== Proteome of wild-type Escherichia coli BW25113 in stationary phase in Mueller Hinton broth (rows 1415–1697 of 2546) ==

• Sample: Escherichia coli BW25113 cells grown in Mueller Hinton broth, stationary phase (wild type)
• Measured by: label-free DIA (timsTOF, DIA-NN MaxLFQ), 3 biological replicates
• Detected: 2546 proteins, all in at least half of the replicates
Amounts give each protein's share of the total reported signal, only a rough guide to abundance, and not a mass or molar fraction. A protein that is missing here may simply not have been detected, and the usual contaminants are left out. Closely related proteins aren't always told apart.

1415. yheS, Probable ATP-binding protein YheS [P63389]	55 ppm
1416. yjjI, Uncharacterized protein YjjI [P37342]	55 ppm
1417. pstB, Phosphate import ATP-binding protein PstB [P0AAH0]	55 ppm
1418. purK, N5-carboxyaminoimidazole ribonucleotide synthase [P09029]	55 ppm
1419. tusE, Sulfurtransferase TusE [P0AB18]	55 ppm
1420. yrdA, Protein YrdA [P0A9W9]	54 ppm
1421. sapA, Probable ABC transporter periplasmic-binding protein SapA [Q47622]	54 ppm
1422. hemD, Uroporphyrinogen-III synthase [P09126]	54 ppm
1423. elaA, Protein ElaA [P0AEH3]	54 ppm
1424. hisI, Histidine biosynthesis bifunctional protein HisIE [P06989]	54 ppm
1425. nhaR, Transcriptional activator protein NhaR [P0A9G2]	54 ppm
1426. gss, Bifunctional glutathionylspermidine synthetase/amidase [P0AES0]	54 ppm
1427. tgt, Queuine tRNA-ribosyltransferase [P0A847]	54 ppm
1428. wecC, UDP-N-acetyl-D-mannosamine dehydrogenase [P27829]	54 ppm
1429. fadA, 3-ketoacyl-CoA thiolase FadA [P21151]	54 ppm
1430. ybhP, Uncharacterized protein YbhP [P0AAW1]	53 ppm
1431. ybaK, Cys-tRNA(Pro)/Cys-tRNA(Cys) deacylase YbaK [P0AAR3]	53 ppm
1432. sdaC, Serine transporter SdaC [P0AAD6]	53 ppm
1433. ldcA, Murein tetrapeptide carboxypeptidase [P76008]	53 ppm
1434. dsbB, Disulfide bond formation protein B [P0A6M2]	53 ppm
1435. nuoN, NADH-quinone oxidoreductase subunit N [P0AFF0]	53 ppm
1436. treB, PTS system trehalose-specific EIIBC component [P36672]	53 ppm
1437. csrD, RNase E specificity factor CsrD [P13518]	53 ppm
1438. cheB, Protein-glutamate methylesterase/protein-glutamine glutaminase [P07330]	53 ppm
1439. gsiB, Glutathione-binding protein GsiB [P75797]	53 ppm
1440. nrfA, Cytochrome c-552 [P0ABK9]	53 ppm
1441. srlD, Sorbitol-6-phosphate 2-dehydrogenase [P05707]	52 ppm
1442. ypfJ, Uncharacterized protein YpfJ [P64429]	52 ppm
1443. rlmM, Ribosomal RNA large subunit methyltransferase M [P0ADR6]	52 ppm
1444. trhP, tRNA hydroxylation protein P [P76403]	52 ppm
1445. tesA, Thioesterase 1/protease 1/lysophospholipase L1 [P0ADA1]	52 ppm
1446. znuA, High-affinity zinc uptake system protein ZnuA [P39172]	52 ppm
1447. tdcG, L-serine dehydratase TdcG [P42630]	52 ppm
1448. degS, Serine endoprotease DegS [P0AEE3]	52 ppm
1449. cpxA, Sensor histidine kinase CpxA [P0AE82]	52 ppm
1450. clsA, Cardiolipin synthase A [P0A6H8]	52 ppm
1451. murC, UDP-N-acetylmuramate--L-alanine ligase [P17952]	52 ppm
1452. rimP, Ribosome maturation factor RimP [P0A8A8]	51 ppm
1453. rspR, HTH-type transcriptional repressor RspR [P0ACM2]	51 ppm
1454. ibpB, Small heat shock protein IbpB [P0C058]	51 ppm
1455. corA, Magnesium transport protein CorA [P0ABI4]	51 ppm
1456. sufD, Iron-sulfur cluster assembly protein SufD [P77689]	51 ppm
1457. parE, DNA topoisomerase 4 subunit B [P20083]	51 ppm
1458. ymjA, Uncharacterized protein YmjA [P0ACV8]	51 ppm
1459. fadB, Fatty acid oxidation complex subunit alpha [P21177]	51 ppm
1460. actP, Cation/acetate symporter ActP [P32705]	51 ppm
1461. yncE, Uncharacterized protein YncE [P76116]	51 ppm
1462. yidR, Uncharacterized protein YidR [P31455]	51 ppm
1463. lplA, Lipoate-protein ligase A [P32099]	50 ppm
1464. recE, Exodeoxyribonuclease 8 [P15032]	50 ppm
1465. tolR, Tol-Pal system protein TolR [P0ABV6]	50 ppm
1466. nsrR, HTH-type transcriptional repressor NsrR [P0AF63]	50 ppm
1467. ycbX, Uncharacterized protein YcbX [P75863]	50 ppm
1468. dtd, D-aminoacyl-tRNA deacylase [P0A6M4]	50 ppm
1469. yoaH, UPF0181 protein YoaH [P67338]	50 ppm
1470. pdhR, Pyruvate dehydrogenase complex repressor [P0ACL9]	50 ppm
1471. nagK, N-acetyl-D-glucosamine kinase [P75959]	50 ppm
1472. coaA, Pantothenate kinase [P0A6I3]	50 ppm
1473. panZ, PanD regulatory factor [P37613]	50 ppm
1474. grxA, Glutaredoxin 1 [P68688]	50 ppm
1475. ycjF, UPF0283 membrane protein YcjF [P0A8R7]	49 ppm
1476. coaD, Phosphopantetheine adenylyltransferase [P0A6I6]	49 ppm
1477. dosC, Diguanylate cyclase DosC [P0AA89]	49 ppm
1478. ynfE, Putative dimethyl sulfoxide reductase chain YnfE [P77374]	49 ppm
1479. baeS, Signal transduction histidine-protein kinase BaeS [P30847]	49 ppm
1480. pncC, Nicotinamide-nucleotide amidohydrolase PncC [P0A6G3]	49 ppm
1481. yieP, Uncharacterized HTH-type transcriptional regulator YieP [P31475]	49 ppm
1482. ansA, L-asparaginase 1 [P0A962]	49 ppm
1483. rsmI, Ribosomal RNA small subunit methyltransferase I [P67087]	49 ppm
1484. dinJ, Antitoxin DinJ [Q47150]	49 ppm
1485. coaE, Dephospho-CoA kinase [P0A6I9]	49 ppm
1486. ptrA, Protease 3 [P05458]	49 ppm
1487. moaC, Cyclic pyranopterin monophosphate synthase [P0A738]	49 ppm
1488. yrfF, Putative membrane protein IgaA homolog [P45800]	49 ppm
1489. dmsD, Tat proofreading chaperone DmsD [P69853]	49 ppm
1490. dsdA, D-serine dehydratase [P00926]	48 ppm
1491. hcaR, Hca operon transcriptional activator HcaR [Q47141]	48 ppm
1492. phoB, Phosphate regulon transcriptional regulatory protein PhoB [P0AFJ5]	48 ppm
1493. thrP, Threonine/serine transporter ThrP [P27837]	48 ppm
1494. prfA, Peptide chain release factor RF1 [P0A7I0]	48 ppm
1495. selB, Selenocysteine-specific elongation factor [P14081]	48 ppm
1496. helD, DNA helicase IV [P15038]	48 ppm
1497. barA, Signal transduction histidine-protein kinase BarA [P0AEC5]	48 ppm
1498. dnaB, Replicative DNA helicase DnaB [P0ACB0]	48 ppm
1499. hyaD, Hydrogenase 1 maturation protease [P19930]	48 ppm
1500. yceB, Uncharacterized lipoprotein YceB [P0AB26]	48 ppm
1501. narP, Nitrate/nitrite response regulator protein NarP [P31802]	48 ppm
1502. cydC, Glutathione/L-cysteine transport system ATP-binding/permease protein CydC [P23886]	48 ppm
1503. ydgJ, Uncharacterized oxidoreductase YdgJ [P77376]	48 ppm
1504. uxaA, Altronate dehydratase [P42604]	48 ppm
1505. yraR, Putative NAD(P)-binding protein YraR [P45469]	48 ppm
1506. ygfK, Putative oxidoreductase YgfK [Q46811]	48 ppm
1507. ypfH, Esterase YpfH [P76561]	48 ppm
1508. argH, Argininosuccinate lyase [P11447]	48 ppm
1509. lapA, Lipopolysaccharide assembly protein A [P0ACV4]	48 ppm
1510. yqgE, UPF0301 protein YqgE [P0A8W5]	47 ppm
1511. yfcG, Disulfide-bond oxidoreductase YfcG [P77526]	47 ppm
1512. ybgS, Uncharacterized protein YbgS [P0AAV6]	47 ppm
1513. fruB, Multiphosphoryl transfer protein [P69811]	47 ppm
1514. lhgD, L-2-hydroxyglutarate dehydrogenase [P37339]	47 ppm
1515. ygdG, Flap endonuclease Xni [P38506]	47 ppm
1516. murB, UDP-N-acetylenolpyruvoylglucosamine reductase [P08373]	47 ppm
1517. nagD, Ribonucleotide monophosphatase NagD [P0AF24]	47 ppm
1518. queE, 7-carboxy-7-deazaguanine synthase [P64554]	47 ppm
1519. rluC, Ribosomal large subunit pseudouridine synthase C [P0AA39]	46 ppm
1520. ruvB, Holliday junction branch migration complex subunit RuvB [P0A812]	46 ppm
1521. sbp, Sulfate-binding protein [P0AG78]	46 ppm
1522. ghxP, Guanine/hypoxanthine permease GhxP [P0AF52]	46 ppm
1523. ycfH, Uncharacterized metal-dependent hydrolase YcfH [P0AFQ7]	46 ppm
1524. qorB, Quinone oxidoreductase 2 [P39315]	46 ppm
1525. sbcB, Exodeoxyribonuclease I [P04995]	46 ppm
1526. modC, Molybdenum import ATP-binding protein ModC [P09833]	46 ppm
1527. thrB, Homoserine kinase [P00547]	46 ppm
1528. otnI, 2-oxo-tetronate isomerase [Q46891]	46 ppm
1529. ycjY, Uncharacterized protein YcjY [P76049]	46 ppm
1530. maa, Maltose O-acetyltransferase [P77791]	46 ppm
1531. frmR, Transcriptional repressor FrmR [P0AAP3]	46 ppm
1532. ratB, UPF0125 protein RatB [P52119]	46 ppm
1533. kch, Voltage-gated potassium channel Kch [P31069]	46 ppm
1534. hycI, Hydrogenase 3 maturation protease [P0AEV9]	46 ppm
1535. ybcH, Uncharacterized protein YbcH [P37325]	46 ppm
1536. nfrA, Bacteriophage adsorption protein A [P31600]	46 ppm
1537. mtr, Tryptophan-specific transport protein [P0AAD2]	46 ppm
1538. potA, Spermidine/putrescine import ATP-binding protein PotA [P69874]	46 ppm
1539. puuR, HTH-type transcriptional regulator PuuR [P0A9U6]	46 ppm
1540. ybjS, Uncharacterized protein YbjS [P75821]	45 ppm
1541. uup, ATP-binding protein Uup [P43672]	45 ppm
1542. gadE, Transcriptional regulator GadE [P63204]	45 ppm
1543. yfcF, Glutathione S-transferase YfcF [P77544]	45 ppm
1544. dgoR, Galactonate operon transcriptional repressor [P31460]	45 ppm
1545. yedK, Abasic site processing protein YedK [P76318]	45 ppm
1546. queC, 7-cyano-7-deazaguanine synthase [P77756]	45 ppm
1547. yaiW, Uncharacterized protein YaiW [P77562]	45 ppm
1548. nudF, ADP-ribose pyrophosphatase [Q93K97]	45 ppm
1549. tsaC, Threonylcarbamoyl-AMP synthase [P45748]	45 ppm
1550. yjbD, Uncharacterized protein YjbD [P32685]	45 ppm
1551. otsB, Trehalose-6-phosphate phosphatase [P31678]	45 ppm
1552. racR, DNA-binding transcriptional repressor RacR [P76062]	45 ppm
1553. iaaA, Isoaspartyl peptidase [P37595]	44 ppm
1554. eutL, Bacterial microcompartment shell protein EutL [P76541]	44 ppm
1555. modF, ABC transporter ATP-binding protein ModF [P31060]	44 ppm
1556. nadR, Trifunctional NAD biosynthesis/regulator protein NadR [P27278]	44 ppm
1557. uxaB, Altronate oxidoreductase [P0A6L7]	44 ppm
1558. gltL, Glutamate/aspartate import ATP-binding protein GltL [P0AAG3]	44 ppm
1559. flgI, Flagellar P-ring protein [P0A6S3]	44 ppm
1560. paeA, Polyamine export protein [P0AE45]	44 ppm
1561. ulaR, HTH-type transcriptional regulator UlaR [P0A9W0]	44 ppm
1562. garD, Galactarate dehydratase (L-threo-forming) [P39829]	44 ppm
1563. dgcE, Probable diguanylate cyclase DgcE [P38097]	43 ppm
1564. rpiR, HTH-type transcriptional regulator RpiR [P0ACS7]	43 ppm
1565. ygiB, UPF0441 protein YgiB [P0ADT2]	43 ppm
1566. emrA, Multidrug export protein EmrA [P27303]	43 ppm
1567. paaX, Transcriptional repressor PaaX [P76086]	43 ppm
1568. xseA, Exodeoxyribonuclease 7 large subunit [P04994]	43 ppm
1569. spoT, Bifunctional (p)ppGpp synthase/hydrolase SpoT [P0AG24]	43 ppm
1570. thiI, tRNA sulfurtransferase [P77718]	43 ppm
1571. chbG, Chitooligosaccharide deacetylase ChbG [P37794]	43 ppm
1572. plsC, 1-acyl-sn-glycerol-3-phosphate acyltransferase [P26647]	43 ppm
1573. xdhB, Putative xanthine dehydrogenase FAD-binding subunit XdhB [Q46800]	43 ppm
1574. zntB, Zinc transport protein ZntB [P64423]	43 ppm
1575. motB, Motility protein B [P0AF06]	43 ppm
1576. rcsC, Sensor histidine kinase RcsC [P0DMC5]	43 ppm
1577. ycjX, Ras-like GTPase YcjX [P76046]	43 ppm
1578. yegS, Lipid kinase YegS [P76407]	43 ppm
1579. yjcZ, Uncharacterized protein YjcZ [P39267]	43 ppm
1580. wecE, dTDP-4-amino-4,6-dideoxygalactose transaminase [P27833]	43 ppm
1581. prmC, Release factor glutamine methyltransferase [P0ACC1]	43 ppm
1582. metC, Cystathionine beta-lyase MetC [P06721]	43 ppm
1583. galT, Galactose-1-phosphate uridylyltransferase [P09148]	43 ppm
1584. truB, tRNA pseudouridine synthase B [P60340]	43 ppm
1585. modE, DNA-binding transcriptional dual regulator ModE [P0A9G8]	43 ppm
1586. yniB, Uncharacterized protein YniB [P76208]	43 ppm
1587. tmk, Thymidylate kinase [P0A720]	43 ppm
1588. lgt, Phosphatidylglycerol--prolipoprotein diacylglyceryl transferase [P60955]	43 ppm
1589. focA, Formate channel FocA [P0AC23]	43 ppm
1590. dicA, HTH-type transcriptional regulator DicA [P06966]	42 ppm
1591. rfaH, Transcription antitermination protein RfaH [P0AFW0]	42 ppm
1592. anmK, Anhydro-N-acetylmuramic acid kinase [P77570]	42 ppm
1593. mukF, Chromosome partition protein MukF [P60293]	42 ppm
1594. narZ, Respiratory nitrate reductase 2 alpha chain [P19319]	42 ppm
1595. hxpA, Hexitol phosphatase A [P77625]	42 ppm
1596. argE, Acetylornithine deacetylase [P23908]	42 ppm
1597. alaA, Glutamate-pyruvate aminotransferase AlaA [P0A959]	42 ppm
1598. rlmB, 23S rRNA (guanosine-2'-O-)-methyltransferase RlmB [P63177]	42 ppm
1599. nfi, Endonuclease V [P68739]	42 ppm
1600. trmD, tRNA (guanine-N(1)-)-methyltransferase [P0A873]	42 ppm
1601. mmuM, Homocysteine S-methyltransferase [Q47690]	42 ppm
1602. evgA, DNA-binding transcriptional activator EvgA [P0ACZ4]	42 ppm
1603. cysN, Sulfate adenylyltransferase subunit 1 [P23845]	41 ppm
1604. glnD, Bifunctional uridylyltransferase/uridylyl-removing enzyme [P27249]	41 ppm
1605. yidA, Sugar phosphatase YidA [P0A8Y5]	41 ppm
1606. btuF, Vitamin B12-binding protein [P37028]	41 ppm
1607. eptC, Phosphoethanolamine transferase EptC [P0CB39]	41 ppm
1608. hemH, Ferrochelatase [P23871]	41 ppm
1609. ynjH, Uncharacterized protein YnjH [P76227]	41 ppm
1610. yigL, Pyridoxal phosphate phosphatase YigL [P27848]	41 ppm
1611. ylaC, Inner membrane protein YlaC [P0AAS0]	41 ppm
1612. perM, Putative permease PerM [P0AFI9]	41 ppm
1613. glnE, Bifunctional glutamine synthetase adenylyltransferase/adenylyl-removing enzyme [P30870]	41 ppm
1614. lpxH, UDP-2,3-diacylglucosamine hydrolase [P43341]	41 ppm, detected in 2 of 3
1615. argR, Arginine repressor [P0A6D0]	41 ppm
1616. murQ, N-acetylmuramic acid 6-phosphate etherase [P76535]	41 ppm
1617. rapZ, RNase adapter protein RapZ [P0A894]	41 ppm
1618. rsmG, Ribosomal RNA small subunit methyltransferase G [P0A6U5]	41 ppm
1619. galR, HTH-type transcriptional regulator GalR [P03024]	40 ppm
1620. leuC, 3-isopropylmalate dehydratase large subunit [P0A6A6]	40 ppm
1621. rluF, Dual-specificity RNA pseudouridine synthase RluF [P32684]	40 ppm
1622. rimJ, [Ribosomal protein uS5]-alanine N-acetyltransferase [P0A948]	40 ppm
1623. lptF, Lipopolysaccharide export system permease protein LptF [P0AF98]	40 ppm
1624. nanR, HTH-type transcriptional repressor NanR [P0A8W0]	40 ppm
1625. ccp, Cytochrome c peroxidase Ccp [P37197]	40 ppm
1626. prkB, Probable phosphoribulokinase [P0AEX5]	40 ppm
1627. yfdH, Prophage bactoprenol glucosyl transferase homolog [P77293]	40 ppm
1628. fdnH, Formate dehydrogenase, nitrate-inducible, iron-sulfur subunit [P0AAJ3]	40 ppm
1629. fadD, Long-chain-fatty-acid--CoA ligase [P69451]	40 ppm
1630. waaP, Lipopolysaccharide core heptose(I) kinase WaaP [P25741]	40 ppm
1631. modB, Molybdenum transport system permease protein ModB [P0AF01]	40 ppm
1632. rbbA, Ribosome-associated ATPase [P37624]	40 ppm
1633. rlmF, Ribosomal RNA large subunit methyltransferase F [P75782]	40 ppm
1634. cca, Multifunctional CCA protein [P06961]	40 ppm
1635. hisH, Imidazole glycerol phosphate synthase subunit HisH [P60595]	39 ppm
1636. ycjG, L-Ala-D/L-Glu epimerase [P51981]	39 ppm
1637. yceM, Putative oxidoreductase YceM [P75931]	39 ppm
1638. spy, Periplasmic chaperone Spy [P77754]	39 ppm
1639. hemN, Oxygen-independent coproporphyrinogen III oxidase [P32131]	39 ppm
1640. yheV, Uncharacterized protein YheV [P0ADW8]	39 ppm
1641. ybbP, Uncharacterized ABC transporter permease YbbP [P77504]	39 ppm
1642. ubiG, Ubiquinone biosynthesis O-methyltransferase [P17993]	39 ppm
1643. mcrB, Type IV methyl-directed restriction enzyme EcoKMcrB subunit [P15005]	39 ppm
1644. tyrA, T-protein [P07023]	39 ppm
1645. mntR, Transcriptional regulator MntR [P0A9F1]	39 ppm
1646. eptB, Kdo(2)-lipid A phosphoethanolamine 7''-transferase [P37661]	39 ppm
1647. avtA, Valine--pyruvate aminotransferase [P09053]	39 ppm
1648. murI, Glutamate racemase [P22634]	38 ppm
1649. yfeD, Uncharacterized protein YfeD [P27238]	38 ppm
1650. folM, Dihydromonapterin reductase [P0AFS3]	38 ppm
1651. rseA, Anti-sigma-E factor RseA [P0AFX7]	38 ppm
1652. topB, DNA topoisomerase 3 [P14294]	38 ppm
1653. gltJ, Glutamate/aspartate import permease protein GltJ [P0AER3]	38 ppm
1654. rimL, Ribosomal-protein-serine acetyltransferase [P13857]	38 ppm
1655. ftsP, Cell division protein FtsP [P26648]	38 ppm
1656. surE, 5'/3'-nucleotidase SurE [P0A840]	38 ppm
1657. yafJ, Putative glutamine amidotransferase YafJ [Q47147]	38 ppm
1658. tsaD, tRNA N6-adenosine threonylcarbamoyltransferase [P05852]	38 ppm
1659. ybbO, Uncharacterized oxidoreductase YbbO [P0AFP4]	38 ppm
1660. rssB, Regulator of RpoS [P0AEV1]	38 ppm
1661. bdcR, HTH-type transcriptional repressor BdcR [P39334]	38 ppm
1662. rarA, Replication-associated recombination protein A [P0AAZ4]	38 ppm
1663. tamA, Translocation and assembly module subunit TamA [P0ADE4]	38 ppm
1664. yciH, Uncharacterized protein YciH [P08245]	38 ppm
1665. rseP, Regulator of sigma-E protease RseP [P0AEH1]	38 ppm
1666. hcp, Hydroxylamine reductase [P75825]	37 ppm
1667. ubiI, 2-octaprenylphenol hydroxylase [P25535]	37 ppm
1668. mobA, Molybdenum cofactor guanylyltransferase [P32173]	37 ppm
1669. idi, Isopentenyl-diphosphate Delta-isomerase [Q46822]	37 ppm
1670. ynbE, Outer membrane lipoprotein YnbE [P64448]	37 ppm
1671. xylA, Xylose isomerase [P00944]	37 ppm
1672. fadE, Acyl-coenzyme A dehydrogenase [Q47146]	37 ppm
1673. caiB, L-carnitine CoA-transferase [P31572]	37 ppm, detected in 2 of 3
1674. mutL, DNA mismatch repair protein MutL [P23367]	37 ppm
1675. prlF, Antitoxin PrlF [P15373]	37 ppm
1676. ratA, Ribosome association toxin RatA [P0AGL5]	37 ppm
1677. yhbW, Luciferase-like monooxygenase [P0ADV5]	37 ppm
1678. lacI, Lactose operon repressor [P03023]	37 ppm
1679. gltK, Glutamate/aspartate import permease protein GltK [P0AER5]	37 ppm
1680. aroL, Shikimate kinase 2 [P0A6E1]	37 ppm
1681. pcnB, Poly(A) polymerase I [P0ABF1]	36 ppm
1682. mlaE, Intermembrane phospholipid transport system permease protein MlaE [P64606]	36 ppm
1683. waaA, 3-deoxy-D-manno-octulosonic acid transferase [P0AC75]	36 ppm
1684. pabA, Aminodeoxychorismate synthase component 2 [P00903]	36 ppm
1685. chaB, Putative cation transport regulator ChaB [P0AE63]	36 ppm
1686. waaF, Lipopolysaccharide heptosyltransferase 2 [P37692]	36 ppm
1687. tap, Methyl-accepting chemotaxis protein IV [P07018]	36 ppm
1688. btsR, Transcriptional regulatory protein BtsR [P0AFT5]	36 ppm
1689. slmA, Nucleoid occlusion factor SlmA [P0C093]	36 ppm
1690. hisP, Histidine/lysine/arginine/ornithine transport ATP-binding protein HisP [P07109]	36 ppm
1691. cdsA, Phosphatidate cytidylyltransferase [P0ABG1]	36 ppm
1692. rsmE, Ribosomal RNA small subunit methyltransferase E [P0AGL7]	36 ppm
1693. yccF, Inner membrane protein YccF [P0AB12]	36 ppm
1694. speD, S-adenosylmethionine decarboxylase proenzyme [P0A7F6]	36 ppm
1695. ggt, Glutathione hydrolase proenzyme [P18956]	35 ppm
1696. ybhA, Pyridoxal phosphate phosphatase YbhA [P21829]	35 ppm
1697. artJ, ABC transporter arginine-binding protein 1 [P30860]	35 ppm